**Homo sapiens SIM2 – Single-minded homolog 2**

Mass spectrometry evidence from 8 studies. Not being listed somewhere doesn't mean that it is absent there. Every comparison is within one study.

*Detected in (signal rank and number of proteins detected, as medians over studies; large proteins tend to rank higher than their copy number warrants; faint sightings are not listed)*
MO3.13 cells: rank 780 of 1700 (1 study)
VCaP cells: rank 3900 of 7100 (1 study)
Flp-In T-REx 293 cells: rank 5200 of 8300 (1 study)

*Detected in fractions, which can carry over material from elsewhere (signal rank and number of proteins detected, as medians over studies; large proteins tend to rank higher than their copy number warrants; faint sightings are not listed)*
MDA-MB-231 cells, mitochondria: rank 620 of 2100 (1 study)

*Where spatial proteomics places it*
nucleus: NCI-H727 cells

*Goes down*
A-83-01 vs no inhibitor, both with TGFb — human LX2 hepatic stellate cells — 2.1× (n=3)
25% cell-free amniotic fluid vs none, both with TGFb — human LX2 hepatic stellate cells — 1.8× (n=3)

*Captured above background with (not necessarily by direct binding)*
AR pull-down vs normal rabbit serum control pull-down, both with DHT for 2 h — RIME chromatin pull-downs from human VCaP cells — quantified only in AR DMSO DHT (n=3)

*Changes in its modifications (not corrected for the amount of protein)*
S361 phosphorylation (Q14190): kinase-dead DYRK1A(K188R)-SFB vs wild-type DYRK1A-SFB overexpression — human RPE-1 retinal pigment epithelial cells — 2.2× lower (n=4)
T358 and/or S363 phosphorylation (Q14190): kinase-dead DYRK1A(K188R)-SFB vs wild-type DYRK1A-SFB overexpression — human RPE-1 retinal pigment epithelial cells — 2.3× lower (n=4)
T362 phosphorylation (Q14190): kinase-dead DYRK1A(K188R)-SFB vs wild-type DYRK1A-SFB overexpression — human RPE-1 retinal pigment epithelial cells — 2.1× lower (n=4)
T366 phosphorylation (Q14190): DYRK1A(WT)-SFB overexpression vs parental — human RPE-1 retinal pigment epithelial cells — 1.7× higher (n=4)
T366 phosphorylation (Q14190): kinase-dead DYRK1A(K188R)-SFB vs wild-type DYRK1A-SFB overexpression — human RPE-1 retinal pigment epithelial cells — 2.7× lower (n=4)